## PC 14:0_17:1

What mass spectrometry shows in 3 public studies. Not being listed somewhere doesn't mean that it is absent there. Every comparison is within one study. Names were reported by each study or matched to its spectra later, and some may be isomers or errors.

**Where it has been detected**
* tongue (Homo sapiens)  1 study
* dedifferentiated liposarcoma cells (Homo sapiens)  1 study
* CD8+ T cells (Mus musculus)  1 study